Proteins co-purifying with EGFP-tagged TTC33 from human HEK293-derived suspension cells

TTC33 is a small, conserved tetratricopeptide repeat protein whose function was unknown. EGFP-tagged TTC33 was transiently expressed in FreeStyle 293-F cells, a suspension-adapted line derived from HEK293, and recovered from whole-cell extracts with anti-GFP beads. Proteins captured alongside it were compared with the same pull-down from cells lacking the tagged bait, so enrichment points to candidate binding partners rather than cellular abundance.

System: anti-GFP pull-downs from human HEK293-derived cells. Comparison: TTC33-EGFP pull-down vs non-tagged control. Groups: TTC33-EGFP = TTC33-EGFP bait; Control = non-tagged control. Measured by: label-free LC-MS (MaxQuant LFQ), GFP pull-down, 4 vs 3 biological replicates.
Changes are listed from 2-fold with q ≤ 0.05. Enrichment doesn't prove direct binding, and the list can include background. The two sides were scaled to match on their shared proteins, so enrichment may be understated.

Of 582 proteins tested, 90 were enriched.

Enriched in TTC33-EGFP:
gene_name	protein_name	fold	replicates_agreeing	q
TTC33	Tetratricopeptide repeat protein 33	610-fold	4/4	9e-06
PPP2R1A	Serine/threonine-protein phosphatase 2A 65 kDa regulatory subunit A alpha isoform	84-fold	4/4	8e-09
SF3A1	Splicing factor 3A subunit 1	74-fold	4/4	6e-09
SF3B3	Splicing factor 3B subunit 3	33-fold	4/4	6e-09
ATP1A1	Sodium/potassium-transporting ATPase subunit alpha-1	26-fold	4/4	3e-06
HTATSF1	17S U2 SnRNP complex component HTATSF1	24-fold	4/4	1e-05
GCN1	Stalled ribosome sensor GCN1	18-fold	4/4	3e-08
SF3B1	Splicing factor 3B subunit 1	15-fold	4/4	6e-09
RP9	Retinitis pigmentosa 9 protein	8.2-fold	4/4	4e-07
SF3B2	Splicing factor 3B subunit 2	8.1-fold	4/4	2e-07
PPP6R3	Serine/threonine-protein phosphatase 6 regulatory subunit 3	7.6-fold	4/4	9e-07
ANP32B	Acidic leucine-rich nuclear phosphoprotein 32 family member B	7.4-fold	4/4	2e-07
MTREX	Exosome RNA helicase MTR4	6.8-fold	4/4	1e-05
UBE2H	Ubiquitin-conjugating enzyme E2 H	6.2-fold	4/4	4e-07
DNAJA2	DnaJ homolog subfamily A member 2	6.1-fold	4/4	9e-07
HSP90AA1	Heat shock protein HSP 90-alpha	6.1-fold	4/4	2e-08
HSP90AB1	Heat shock protein HSP 90-beta	5.7-fold	4/4	1e-08
WDR70	WD repeat-containing protein 70	5.7-fold	4/4	3e-06
ANP32A	Acidic leucine-rich nuclear phosphoprotein 32 family member A	5.5-fold	4/4	9e-07
PRPSAP2	Phosphoribosyl pyrophosphate synthase-associated protein 2	4.6-fold	4/4	0.0002
XPO1	Exportin-1	4.6-fold	4/4	4e-05
SF3A3	Splicing factor 3A subunit 3	4.5-fold	4/4	0.0006
SMAP	Small acidic protein	4.4-fold	4/4	5e-05
MAP1B	Microtubule-associated protein 1B	4.4-fold	4/4	5e-05
SLC25A13	Electrogenic aspartate/glutamate antiporter SLC25A13, mitochondrial	4.2-fold	4/4	1e-07
AIFM1	Apoptosis-inducing factor 1, mitochondrial	4-fold	4/4	5e-05
HSPA8	Heat shock cognate 71 kDa protein	3.8-fold	4/4	4e-08
AKAP8	A-kinase anchor protein 8	3.7-fold	4/4	0.0008
PHGDH	D-3-phosphoglycerate dehydrogenase	3.5-fold	4/4	4e-07
MATR3	Matrin-3	3.4-fold	4/4	1e-05
WAPL	Wings apart-like protein homolog	3.3-fold	4/4	5e-05
SLC25A5	ADP/ATP translocase 2	3.3-fold	4/4	3e-07
HSPA1B/HSPA1A	Heat shock 70 kDa protein 1B	3.3-fold	4/4	1e-07
SLC25A11	Mitochondrial 2-oxoglutarate/malate carrier protein	3.3-fold	4/4	0.001
PCBP1	Poly(rC)-binding protein 1	3.2-fold	4/4	1e-05
GPALPP1	GPALPP motifs-containing protein 1	3.1-fold	4/4	9e-07
CANX	Calnexin	3.1-fold	4/4	1e-05
DDX46	Probable ATP-dependent RNA helicase DDX46	3-fold	4/4	1e-05
SNRPA1	U2 small nuclear ribonucleoprotein A'	3-fold	4/4	7e-07
DNAJA1	DnaJ homolog subfamily A member 1	3-fold	4/4	6e-07
NONO	Non-POU domain-containing octamer-binding protein	3-fold	4/4	0.0002
SLC25A6	ADP/ATP translocase 3	2.9-fold	4/4	9e-07
CSE1L	Exportin-2	2.8-fold	4/4	7e-07
NUP93	Nuclear pore complex protein Nup93	2.8-fold	4/4	0.0001
CSNK2A2	Casein kinase II subunit alpha'	2.8-fold	4/4	6e-05
SET/SETSIP	Protein SET	2.7-fold	4/4	9e-07
AKAP8L	A-kinase anchor protein 8-like	2.7-fold	4/4	2e-06
SLC25A1	Tricarboxylate transport protein, mitochondrial	2.7-fold	4/4	2e-06
PRPSAP1	Phosphoribosyl pyrophosphate synthase-associated protein 1	2.7-fold	4/4	0.0001
EIF4ENIF1	Eukaryotic translation initiation factor 4E transporter	2.7-fold	4/4	0.0001
SCRIB	Protein scribble homolog	2.6-fold	4/4	0.0002
PPM1G	Protein phosphatase 1G	2.6-fold	4/4	0.0005
COPB1	Coatomer subunit beta	2.6-fold	4/4	0.0004
RBM39	RNA-binding protein 39	2.6-fold	4/4	2e-06
ANP32E	Acidic leucine-rich nuclear phosphoprotein 32 family member E	2.3-fold	4/4	3e-06
NCLN	BOS complex subunit NCLN	2.3-fold	4/4	2e-05
PRPS1	Ribose-phosphate pyrophosphokinase 1	2.3-fold	4/4	0.0003
CCT3	T-complex protein 1 subunit gamma	2.3-fold	4/4	0.0005
SNRNP200	U5 small nuclear ribonucleoprotein 200 kDa helicase	2.3-fold	4/4	0.002
NME2/NME2P1	Nucleoside diphosphate kinase B	2.3-fold	4/4	0.0005
EIF6	Eukaryotic translation initiation factor 6	2.2-fold	4/4	0.0002
SLC25A3	Solute carrier family 25 member 3	2.1-fold	4/4	1e-05
NUP133	Nuclear pore complex protein Nup133	2.1-fold	4/4	0.0002
SFPQ	Splicing factor, proline- and glutamine-rich	2.1-fold	4/4	4e-05
SNRPE	Small nuclear ribonucleoprotein E	2.1-fold	4/4	0.0004
RPS27A/UBA52/UBB/…	Ubiquitin-ribosomal protein eS31 fusion protein	2.1-fold	4/4	5e-06
SLC25A10	Mitochondrial dicarboxylate carrier	2-fold	4/4	6e-05
TCP1	T-complex protein 1 subunit alpha	2-fold	4/4	0.0006
NDUFA4	Cytochrome c oxidase subunit NDUFA4	2-fold	4/4	0.0001
CEP97	Centrosomal protein of 97 kDa	2-fold	4/4	0.003
UBE2E1	Ubiquitin-conjugating enzyme E2 E1	2-fold	4/4	7e-06

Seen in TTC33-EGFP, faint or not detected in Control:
gene	name	replicates_detected
SKIC8	Superkiller complex protein 8	4/4
UNG	Uracil-DNA glycosylase	4/4
PPP2R2A	Serine/threonine-protein phosphatase 2A 55 kDa regulatory subunit B alpha isoform	4/4
PHF5A	PHD finger-like domain-containing protein 5A	4/4
SF3B5	Splicing factor 3B subunit 5	4/4
PPP2CA	Serine/threonine-protein phosphatase 2A catalytic subunit alpha isoform	4/4
SF3B6	Splicing factor 3B subunit 6	4/4
SNRPB2	U2 small nuclear ribonucleoprotein B''	4/4
SF3B4	Splicing factor 3B subunit 4	4/4
CCDC97	Coiled-coil domain-containing protein 97	4/4
SF3A2	Splicing factor 3A subunit 2	4/4
EAF1	ELL-associated factor 1	4/4
HAX1	HCLS1-associated protein X-1	4/4
EIF1AD	Probable RNA-binding protein EIF1AD	4/4
SFXN4	Sideroflexin-4	4/4
ESYT2	Extended synaptotagmin-2	4/4
PPP2R2D	Serine/threonine-protein phosphatase 2A 55 kDa regulatory subunit B delta isoform	4/4
GSPT1	Eukaryotic peptide chain release factor GTP-binding subunit ERF3A	4/4
EXOSC7	Exosome complex component RRP42	4/4

Among the enriched proteins are WDR61 (listed under its current name SKIC8), PHF5A, uracil-DNA glycosylase UNG, CCDC97, the scaffold, B55α and catalytic subunits of protein phosphatase 2A, and many SF3A and SF3B components of the U2 snRNP. Together these describe a TTC33-centred network that links splicing factors, a phosphatase and a DNA repair glycosylase. Chaperones such as HSP90 and HSC70 are also enriched, which is common when a tagged bait is overexpressed and need not indicate a specific interaction.